## Arabidopsis thaliana VSP3 – Acid phosphatase-like protein

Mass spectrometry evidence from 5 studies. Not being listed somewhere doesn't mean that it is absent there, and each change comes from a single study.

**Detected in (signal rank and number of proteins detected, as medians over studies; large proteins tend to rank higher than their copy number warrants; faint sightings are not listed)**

* leaf trichomes — #590 of 940 (1 study)
* seed — #1900 of 7800 (1 study)
* leaf — #1800 of 2700 (2 studies, 1200 to 2400)
* shoot — #2400 of 3700 (1 study)

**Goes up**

* 6-day-old Arabidopsis thaliana Col-0 seedlings; lincomycin vs untreated, in Col-0: 1.8-fold (n=3)

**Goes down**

* shoots of 14-day-old Arabidopsis thaliana seedlings grown on MS Gelzan plates; proUBQ10::sfGFP-MfnG (OMY-producing) vs wild type: 1.9-fold (n=3)